Proteome of human donor kidney biopsies taken before normothermic machine perfusion (1 to 246 of 6396)

Needle core biopsies were taken from discarded human donor kidneys at the histological evaluation that judged them unsuitable for transplantation, before any warm perfusion. These marginal organs had undergone cold ischemic storage. Normothermic machine perfusion pumps a warm, oxygenated solution through the renal vessels to restore metabolism before transplantation, and this sampling point is its baseline.

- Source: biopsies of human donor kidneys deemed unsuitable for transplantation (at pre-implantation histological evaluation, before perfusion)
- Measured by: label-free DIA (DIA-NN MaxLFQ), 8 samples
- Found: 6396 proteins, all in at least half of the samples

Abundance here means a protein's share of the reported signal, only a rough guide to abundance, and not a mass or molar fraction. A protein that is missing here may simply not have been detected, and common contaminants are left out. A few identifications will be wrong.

| Rank | Gene | Protein name | Share (%) |
| --- | --- | --- | --- |
| 1 | H4C1 | Histone H4 | 2 |
| 2 | ACTB | Actin, cytoplasmic 1 | 0.99 |
| 3 | GATM | Glycine amidinotransferase, mitochondrial | 0.58 |
| 4 | ALDOB | Fructose-bisphosphate aldolase B | 0.48 |
| 5 | ATP5F1A | ATP synthase F(1) complex subunit alpha, mitochondrial | 0.45 |
| 6 | CRYAB | Alpha-crystallin B chain | 0.43 |
| 7 | VIM | Vimentin | 0.4 |
| 8 | H1-4 | Histone H1.4 | 0.4 |
| 9 | KRT8 | Keratin, type II cytoskeletal 8 | 0.4 |
| 10 | IGHG1 | Immunoglobulin heavy constant gamma 1 | 0.4 |
| 11 | ALDH6A1 | Methylmalonate-semialdehyde/malonate-semialdehyde dehydrogenase [acylating], mitochondrial | 0.37 |
| 12 | TUBB4B | Tubulin beta-4B chain | 0.36 |
| 13 | HSP90AA1 | Heat shock protein HSP 90-alpha | 0.34 |
| 14 | RPS27A | Ubiquitin-ribosomal protein eS31 fusion protein | 0.34 |
| 15 | BHMT | Betaine--homocysteine S-methyltransferase 1 | 0.33 |
| 16 | ATP5F1B | ATP synthase F(1) complex subunit beta, mitochondrial | 0.32 |
| 17 | UMOD | Uromodulin | 0.3 |
| 18 | ACAT1 | Acetyl-CoA acetyltransferase, mitochondrial | 0.3 |
| 19 | SLC25A5 | ADP/ATP translocase 2 | 0.29 |
| 20 | ACSM2B | Acyl-coenzyme A synthetase ACSM2B, mitochondrial | 0.29 |
| 21 | IDH2 | Isocitrate dehydrogenase [NADP], mitochondrial | 0.29 |
| 22 | HSPA8 | Heat shock cognate 71 kDa protein | 0.29 |
| 23 | ACTN4 | Alpha-actinin-4 | 0.28 |
| 24 | NNT | NAD(P) transhydrogenase, mitochondrial | 0.27 |
| 25 | ENO1 | Alpha-enolase | 0.27 |
| 26 | YWHAB | 14-3-3 protein beta/alpha | 0.26 |
| 27 | ALDH4A1 | Delta-1-pyrroline-5-carboxylate dehydrogenase, mitochondrial | 0.26 |
| 28 | ECHS1 | Enoyl-CoA hydratase, mitochondrial | 0.25 |
| 29 | COL6A3 | Collagen alpha-3(VI) chain | 0.25 |
| 30 | PHB2 | Prohibitin-2 | 0.25 |
| 31 | ACAA2 | 3-ketoacyl-CoA thiolase, mitochondrial | 0.24 |
| 32 | PCK2 | Phosphoenolpyruvate carboxykinase [GTP], mitochondrial | 0.24 |
| 33 | PRDX3 | Thioredoxin-dependent peroxide reductase, mitochondrial | 0.24 |
| 34 | COL1A1 | Collagen alpha-1(I) chain | 0.24 |
| 35 | AIFM1 | Apoptosis-inducing factor 1, mitochondrial | 0.24 |
| 36 | MYH9 | Myosin-9 | 0.23 |
| 37 | PRDX1 | Peroxiredoxin-1 | 0.23 |
| 38 | GLUD1 | Glutamate dehydrogenase 1, mitochondrial | 0.23 |
| 39 | MSN | Moesin | 0.23 |
| 40 | RTN4 | Reticulon-4 | 0.23 |
| 41 | GPX3 | Glutathione peroxidase 3 | 0.22 |
| 42 | KHK | Ketohexokinase | 0.22 |
| 43 | ARF3 | ADP-ribosylation factor 3 | 0.22 |
| 44 | TPI1 | Triosephosphate isomerase | 0.22 |
| 45 | ACADM | Medium-chain specific acyl-CoA dehydrogenase, mitochondrial | 0.22 |
| 46 | GAPDH | Glyceraldehyde-3-phosphate dehydrogenase | 0.22 |
| 47 | KRT18 | Keratin, type I cytoskeletal 18 | 0.21 |
| 48 | IGHA1 | Immunoglobulin heavy constant alpha 1 | 0.21 |
| 49 | ANPEP | Aminopeptidase N | 0.21 |
| 50 | VTN | Vitronectin | 0.21 |
| 51 | HSP90AB1 | Heat shock protein HSP 90-beta | 0.21 |
| 52 | TPM2 | Tropomyosin beta chain | 0.21 |
| 53 | PRDX6 | Peroxiredoxin-6 | 0.21 |
| 54 | AK4 | Adenylate kinase 4, mitochondrial | 0.2 |
| 55 | ALDH2 | Aldehyde dehydrogenase, mitochondrial | 0.2 |
| 56 | COX5B | Cytochrome c oxidase subunit 5B, mitochondrial | 0.2 |
| 57 | SERPINA1 | Alpha-1-antitrypsin | 0.2 |
| 58 | MYL6 | Myosin light polypeptide 6 | 0.2 |
| 59 | HADHA | Trifunctional enzyme subunit alpha, mitochondrial | 0.2 |
| 60 | MDH2 | Malate dehydrogenase, mitochondrial | 0.2 |
| 61 | ASS1 | Argininosuccinate synthase | 0.2 |
| 62 | ACO2 | Aconitate hydratase, mitochondrial | 0.2 |
| 63 | SELENBP1 | Methanethiol oxidase | 0.19 |
| 64 | HSPD1 | 60 kDa heat shock protein, mitochondrial | 0.19 |
| 65 | ATP1A1 | Sodium/potassium-transporting ATPase subunit alpha-1 | 0.19 |
| 66 | LDHB | L-lactate dehydrogenase B chain | 0.19 |
| 67 | ATP5PO | ATP synthase peripheral stalk subunit OSCP, mitochondrial | 0.19 |
| 68 | COL6A2 | Collagen alpha-2(VI) chain | 0.19 |
| 69 | PKM | Pyruvate kinase PKM | 0.19 |
| 70 | ABAT | 4-aminobutyrate aminotransferase, mitochondrial | 0.18 |
| 71 | LUM | Lumican | 0.18 |
| 72 | HSPB1 | Heat shock protein beta-1 | 0.18 |
| 73 | CA2 | Carbonic anhydrase 2 | 0.18 |
| 74 | DECR1 | 2,4-dienoyl-CoA reductase [(3E)-enoyl-CoA-producing], mitochondrial | 0.18 |
| 75 | SDHB | Succinate dehydrogenase [ubiquinone] iron-sulfur subunit, mitochondrial | 0.18 |
| 76 | GPD1 | Glycerol-3-phosphate dehydrogenase [NAD(+)], cytoplasmic | 0.18 |
| 77 | CFL1 | Cofilin-1 | 0.17 |
| 78 | DCXR | L-xylulose reductase | 0.17 |
| 79 | CLTC | Clathrin heavy chain 1 | 0.17 |
| 80 | VDAC1 | Non-selective voltage-gated ion channel VDAC1 | 0.17 |
| 81 | ALB | Albumin | 0.17 |
| 82 | LMNA | Prelamin-A/C | 0.17 |
| 83 | RIDA | 2-iminobutanoate/2-iminopropanoate deaminase | 0.17 |
| 84 | HSPA9 | Stress-70 protein, mitochondrial | 0.17 |
| 85 | HSPG2 | Basement membrane-specific heparan sulfate proteoglycan core protein | 0.17 |
| 86 | APOA1 | Apolipoprotein A-I | 0.17 |
| 87 | TPM1 | Tropomyosin alpha-1 chain | 0.16 |
| 88 | TINAGL1 | Tubulointerstitial nephritis antigen-like | 0.16 |
| 89 | CRYZ | Quinone oxidoreductase | 0.16 |
| 90 | HSP90B1 | Endoplasmin | 0.16 |
| 91 | RPS8 | Small ribosomal subunit protein eS8 | 0.16 |
| 92 | PNP | Purine nucleoside phosphorylase | 0.16 |
| 93 | ETFB | Electron transfer flavoprotein subunit beta | 0.15 |
| 94 | HNRNPA2B1 | Heterogeneous nuclear ribonucleoproteins A2/B1 | 0.15 |
| 95 | EEF1A1 | Elongation factor 1-alpha 1 | 0.15 |
| 96 | PFN1 | Profilin-1 | 0.15 |
| 97 | S100A10 | Protein S100-A10 | 0.15 |
| 98 | ATP1B1 | Sodium/potassium-transporting ATPase subunit beta-1 | 0.15 |
| 99 | PDIA3 | Protein disulfide-isomerase A3 | 0.15 |
| 100 | YWHAE | 14-3-3 protein epsilon | 0.15 |
| 101 | ANXA4 | Annexin A4 | 0.15 |
| 102 | TUBA4A | Tubulin alpha-4A chain | 0.15 |
| 103 | NDUFB5 | NADH dehydrogenase [ubiquinone] 1 beta subcomplex subunit 5, mitochondrial | 0.15 |
| 104 | GSN | Gelsolin | 0.15 |
| 105 | COL1A2 | Collagen alpha-2(I) chain | 0.15 |
| 106 | PC | Pyruvate carboxylase, mitochondrial | 0.15 |
| 107 | PGK1 | Phosphoglycerate kinase 1 | 0.14 |
| 108 | RAB8A | Ras-related protein Rab-8A | 0.14 |
| 109 | EHHADH | Peroxisomal bifunctional enzyme | 0.14 |
| 110 | SFXN1 | Sideroflexin-1 | 0.14 |
| 111 | MTARC2 | Mitochondrial amidoxime reducing component 2 | 0.14 |
| 112 | ATP6V1A | V-type proton ATPase catalytic subunit A | 0.14 |
| 113 | COX4I1 | Cytochrome c oxidase subunit 4 isoform 1, mitochondrial | 0.14 |
| 114 | IGHG3 | Immunoglobulin heavy constant gamma 3 | 0.14 |
| 115 | GNB1 | Guanine nucleotide-binding protein G(I)/G(S)/G(T) subunit beta-1 | 0.14 |
| 116 | ALDH1A1 | Aldehyde dehydrogenase 1A1 | 0.14 |
| 117 | ALDH7A1 | Alpha-aminoadipic semialdehyde dehydrogenase | 0.14 |
| 118 | NHERF1 | Na(+)/H(+) exchange regulatory cofactor NHE-RF1 | 0.14 |
| 119 | PGRMC1 | Membrane-associated progesterone receptor component 1 | 0.14 |
| 120 | GSTO1 | Glutathione S-transferase omega-1 | 0.14 |
| 121 | CALM1 | Calmodulin-1 | 0.14 |
| 122 | HSPA1A | Heat shock 70 kDa protein 1A | 0.14 |
| 123 | CNDP2 | Cytosolic non-specific dipeptidase | 0.14 |
| 124 | ACY1 | Aminoacylase-1 | 0.14 |
| 125 | FLNA | Filamin-A | 0.14 |
| 126 | SUCLG1 | Succinate--CoA ligase [ADP/GDP-forming] subunit alpha, mitochondrial | 0.14 |
| 127 | SUCLG2 | Succinate--CoA ligase [GDP-forming] subunit beta, mitochondrial | 0.13 |
| 128 | HNRNPA3 | Heterogeneous nuclear ribonucleoprotein A3 | 0.13 |
| 129 | MYL12B | Myosin regulatory light chain 12B | 0.13 |
| 130 | HSPA5 | Endoplasmic reticulum chaperone BiP | 0.13 |
| 131 | LRP2 | Low-density lipoprotein receptor-related protein 2 | 0.13 |
| 132 | PFN2 | Profilin-2 | 0.13 |
| 133 | TGM2 | Protein-glutamine gamma-glutamyltransferase 2 | 0.13 |
| 134 | IDH1 | Isocitrate dehydrogenase [NADP] cytoplasmic | 0.13 |
| 135 | SOD2 | Superoxide dismutase [Mn], mitochondrial | 0.13 |
| 136 | EPHX1 | Epoxide hydrolase 1 | 0.13 |
| 137 | SDHA | Succinate dehydrogenase [ubiquinone] flavoprotein subunit, mitochondrial | 0.13 |
| 138 | MVP | Major vault protein | 0.13 |
| 139 | DPEP1 | Dipeptidase 1 | 0.13 |
| 140 | ATP5PB | ATP synthase peripheral stalk subunit b, mitochondrial | 0.13 |
| 141 | EZR | Ezrin | 0.13 |
| 142 | PIPOX | Peroxisomal sarcosine oxidase | 0.13 |
| 143 | CLIC4 | Chloride intracellular channel protein 4 | 0.13 |
| 144 | ATP5PD | ATP synthase peripheral stalk subunit d, mitochondrial | 0.13 |
| 145 | HNRNPM | Heterogeneous nuclear ribonucleoprotein M | 0.12 |
| 146 | ATP6V1B2 | V-type proton ATPase subunit B, brain isoform | 0.12 |
| 147 | KRT19 | Keratin, type I cytoskeletal 19 | 0.12 |
| 148 | ALDOA | Fructose-bisphosphate aldolase A | 0.12 |
| 149 | PBLD | Phenazine biosynthesis-like domain-containing protein | 0.12 |
| 150 | ECH1 | Delta(3,5)-Delta(2,4)-dienoyl-CoA isomerase, mitochondrial | 0.12 |
| 151 | ECI1 | Enoyl-CoA delta isomerase 1, mitochondrial | 0.12 |
| 152 | GNAS | Guanine nucleotide-binding protein G(s) subunit alpha isoforms XLas | 0.12 |
| 153 | CBR1 | Carbonyl reductase [NADPH] 1 | 0.12 |
| 154 | MAOB | Amine oxidase [flavin-containing] B | 0.12 |
| 155 | APCS | Serum amyloid P-component | 0.12 |
| 156 | HSPE1 | 10 kDa heat shock protein, mitochondrial | 0.12 |
| 157 | TUBB | Tubulin beta chain | 0.12 |
| 158 | SPTBN1 | Spectrin beta chain, non-erythrocytic 1 | 0.12 |
| 159 | COL6A1 | Collagen alpha-1(VI) chain | 0.12 |
| 160 | RPS18 | Small ribosomal subunit protein uS13 | 0.12 |
| 161 | MAOA | Amine oxidase [flavin-containing] A | 0.11 |
| 162 | MME | Neprilysin | 0.11 |
| 163 | SOD1 | Superoxide dismutase [Cu-Zn] | 0.11 |
| 164 | ATP5F1D | ATP synthase F(1) complex subunit delta, mitochondrial | 0.11 |
| 165 | NDUFB8 | NADH dehydrogenase [ubiquinone] 1 beta subcomplex subunit 8, mitochondrial | 0.11 |
| 166 | ACADSB | Short/branched chain specific acyl-CoA dehydrogenase, mitochondrial | 0.11 |
| 167 | DCN | Decorin | 0.11 |
| 168 | PDHB | Pyruvate dehydrogenase E1 component subunit beta, mitochondrial | 0.11 |
| 169 | RPL18 | Large ribosomal subunit protein eL18 | 0.11 |
| 170 | PHB1 | Prohibitin 1 | 0.11 |
| 171 | RAB5B | Ras-related protein Rab-5B | 0.11 |
| 172 | SHMT1 | Serine hydroxymethyltransferase, cytosolic | 0.11 |
| 173 | AP2M1 | AP-2 complex subunit mu | 0.11 |
| 174 | AHCY | Adenosylhomocysteinase | 0.11 |
| 175 | IGLL5 | Immunoglobulin lambda-like polypeptide 5 | 0.11 |
| 176 | GOT1 | Aspartate aminotransferase, cytoplasmic | 0.11 |
| 177 | ALDH9A1 | 4-trimethylaminobutyraldehyde dehydrogenase | 0.11 |
| 178 | LPP | Lipoma-preferred partner | 0.11 |
| 179 | TINAG | Tubulointerstitial nephritis antigen | 0.11 |
| 180 | RAB11A | Ras-related protein Rab-11A | 0.11 |
| 181 | WDR1 | WD repeat-containing protein 1 | 0.11 |
| 182 | VCL | Vinculin | 0.11 |
| 183 | C9 | Complement component C9 | 0.11 |
| 184 | RPL22 | Large ribosomal subunit protein eL22 | 0.11 |
| 185 | UGT1A9 | UDP-glucuronosyltransferase 1A9 | 0.11 |
| 186 | COL4A2 | Collagen alpha-2(IV) chain | 0.11 |
| 187 | TTR | Transthyretin | 0.11 |
| 188 | LDHA | L-lactate dehydrogenase A chain | 0.11 |
| 189 | FH | Fumarate hydratase, mitochondrial | 0.11 |
| 190 | RPL13A | Large ribosomal subunit protein uL13 | 0.11 |
| 191 | MDH1 | Malate dehydrogenase, cytoplasmic | 0.11 |
| 192 | P4HB | Protein disulfide-isomerase | 0.11 |
| 193 | FABP1 | Fatty acid-binding protein, liver | 0.11 |
| 194 | ALDH1B1 | Aldehyde dehydrogenase X, mitochondrial | 0.11 |
| 195 | MYL3 | Myosin light chain 3 | 0.11 |
| 196 | COX6C | Cytochrome c oxidase subunit 6C | 0.11 |
| 197 | RAN | GTP-binding nuclear protein Ran | 0.1 |
| 198 | ANXA5 | Annexin A5 | 0.1 |
| 199 | ANXA2 | Annexin A2 | 0.1 |
| 200 | PDZK1 | Na(+)/H(+) exchange regulatory cofactor NHE-RF3 | 0.1 |
| 201 | BLVRB | Flavin reductase (NADPH) | 0.1 |
| 202 | TAGLN | Transgelin | 0.1 |
| 203 | SFXN2 | Sideroflexin-2 | 0.1 |
| 204 | UQCRC2 | Cytochrome b-c1 complex subunit 2, mitochondrial | 0.1 |
| 205 | ACTR2 | Actin-related protein 2 | 0.1 |
| 206 | TST | Thiosulfate sulfurtransferase | 0.1 |
| 207 | PCCB | Propionyl-CoA carboxylase beta chain, mitochondrial | 0.1 |
| 208 | BGN | Biglycan | 0.1 |
| 209 | PCCA | Propionyl-CoA carboxylase alpha chain, mitochondrial | 0.1 |
| 210 | STOML2 | Stomatin-like protein 2, mitochondrial | 0.1 |
| 211 | VCP | Transitional endoplasmic reticulum ATPase | 0.1 |
| 212 | ATP5F1C | ATP synthase F(1) complex subunit gamma, mitochondrial | 0.1 |
| 213 | TUFM | Elongation factor Tu, mitochondrial | 0.1 |
| 214 | C11orf54 | Ester hydrolase C11orf54 | 0.099 |
| 215 | DLST | Dihydrolipoyllysine-residue succinyltransferase component of 2-oxoglutarate dehydrogenase complex, mitochondrial | 0.099 |
| 216 | FBP2 | Fructose-1,6-bisphosphatase isozyme 2 | 0.099 |
| 217 | NID1 | Nidogen-1 | 0.099 |
| 218 | DPP4 | Dipeptidyl peptidase 4 | 0.098 |
| 219 | HOGA1 | 4-hydroxy-2-oxoglutarate aldolase, mitochondrial | 0.098 |
| 220 | RPL7A | Large ribosomal subunit protein eL8 | 0.096 |
| 221 | GANAB | Neutral alpha-glucosidase AB | 0.096 |
| 222 | DSTN | Destrin | 0.096 |
| 223 | PPIA | Peptidyl-prolyl cis-trans isomerase A | 0.096 |
| 224 | CTSH | Pro-cathepsin H | 0.095 |
| 225 | OGN | Mimecan | 0.095 |
| 226 | HLA-A | HLA class I histocompatibility antigen, A alpha chain | 0.095 |
| 227 | CALR | Calreticulin | 0.095 |
| 228 | HLA-C | HLA class I histocompatibility antigen, C alpha chain | 0.094 |
| 229 | HIBCH | 3-hydroxyisobutyryl-CoA hydrolase, mitochondrial | 0.094 |
| 230 | DPYS | Dihydropyrimidinase | 0.094 |
| 231 | COL18A1 | Collagen alpha-1(XVIII) chain | 0.093 |
| 232 | GOT2 | Aspartate aminotransferase, mitochondrial | 0.093 |
| 233 | AUH | Methylglutaconyl-CoA hydratase, mitochondrial | 0.093 |
| 234 | BBOX1 | Gamma-butyrobetaine dioxygenase | 0.093 |
| 235 | CCT4 | T-complex protein 1 subunit delta | 0.093 |
| 236 | PDIA6 | Protein disulfide-isomerase A6 | 0.092 |
| 237 | ALDH1L1 | Cytosolic 10-formyltetrahydrofolate dehydrogenase | 0.091 |
| 238 | EEF2 | Elongation factor 2 | 0.091 |
| 239 | CYCS | Cytochrome c | 0.091 |
| 240 | DDAH1 | N(G),N(G)-dimethylarginine dimethylaminohydrolase 1 | 0.091 |
| 241 | GALM | Galactose mutarotase | 0.09 |
| 242 | ILF3 | Interleukin enhancer-binding factor 3 | 0.09 |
| 243 | CES2 | Cocaine esterase | 0.09 |
| 244 | CANX | Calnexin | 0.089 |
| 245 | ETFDH | Electron transfer flavoprotein-ubiquinone oxidoreductase, mitochondrial | 0.089 |
| 246 | GSR | Glutathione reductase, mitochondrial | 0.089 |

Proximal tubule metabolic enzymes rank near the top, among them glycine amidinotransferase (the first step of creatine synthesis), aldolase B, betaine–homocysteine methyltransferase, ketohexokinase and the medium-chain acyl-CoA synthetase ACSM2B. Uromodulin, made by the thick ascending limb, is also prominent. Immunoglobulins, vitronectin and complement factor B reflect blood and plasma retained in the tissue of these cold-stored organs.